Caenorhabditis elegans CELE_F36A2.7, Cytochrome c oxidase subunit 4

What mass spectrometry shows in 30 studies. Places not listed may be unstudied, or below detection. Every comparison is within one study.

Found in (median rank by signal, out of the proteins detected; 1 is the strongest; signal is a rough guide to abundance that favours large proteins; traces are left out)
* intestine  rank 200 of 2100 (1 study)
* whole worm  rank 220 of 1400 (1 study)
* gonad  rank 330 of 2500 (1 study)
* adult worm  rank 350 of 2100 (1 study)
* whole body  rank 640 of 5100 (5 studies, 280 to 880)
* dauer larva  rank 520 of 3100 (1 study)
* whole organism  rank 650 of 4100 (6 studies, 190 to 1500)
* larva  rank 650 of 3300 (1 study)
* L4 larva  rank 490 of 1700 (1 study)
* whole animal  rank 1000 of 4300 (5 studies, 120 to 1600)
* young adult  rank 990 of 3000 (4 studies, 240 to 2100)
* germline  rank 500 of 720 (1 study)

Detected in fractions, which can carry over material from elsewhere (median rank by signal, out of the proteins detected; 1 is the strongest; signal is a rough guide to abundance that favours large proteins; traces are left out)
* whole animal, polysomes  rank 360 of 2900 (1 study)
* whole-animal lysate, insoluble fraction  rank 440 of 2700 (1 study)
* whole animal, insoluble fraction  rank 870 of 3900 (1 study)
* whole-animal lysate, soluble fraction  rank 1100 of 4000 (1 study)

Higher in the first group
* whole wild-type Caenorhabditis elegans nematodes | urolithin A vs untreated | 2.5x (n=3)
* whole adult Caenorhabditis elegans worms fed E. coli HT115 | adult day 12 vs adult day 2, both control RNAi | 1.7x (n=5)

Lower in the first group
* single whole adult Caenorhabditis elegans worms | adult day 10 vs adult day 5 | 1.6x (n=10)
* whole L1 larvae of Caenorhabditis elegans (wild type N2) | UV-B (60 mJ/cm2, 6 h) vs mock treatment | 1.6x (n=5)
* whole L1 larvae of Caenorhabditis elegans lin-52(n771) mutants | UV-B (60 mJ/cm2, 6 h) vs mock treatment | 1.7x (n=5)
* insoluble protein aggregates from Caenorhabditis elegans | day 6 vs day 0, wild type | 2.1x (n=3)
* soluble fraction of lysate from non-synchronized hsp-17 deletion Caenorhabditis elegans heated at 37 °C | added Hsp17 vs no added chaperone | 1.6x (n=4)
* soluble fraction of lysate from non-synchronized hsp-17 deletion Caenorhabditis elegans heated at 37 °C | added Sip1 vs no added chaperone | 1.8x (n=4)
* whole adult C. elegans worms | day 5 vs day 1 of adulthood, wild type | 2x (n=4)
* young adult Caenorhabditis elegans worms | vhl-1(ok161) mutant vs wild type | 1.7x (n=3)

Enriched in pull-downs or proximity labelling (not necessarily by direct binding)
* anti-GFP immunoprecipitates from Caenorhabditis elegans animals | ENDU-2::EGFP pull-down vs control pull-down | quantified only in ENDU-2 IP (n=2)

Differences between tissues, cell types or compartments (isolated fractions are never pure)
* Caenorhabditis elegans | gonad vs intestine, single-worm tissue | 2.3x lower (n=6)
* Caenorhabditis elegans | gonad vs intestine, tissue pooled from five worms | 2.9x lower (n=4)
* Caenorhabditis elegans | gonad vs intestine | 3.5x lower (n=3)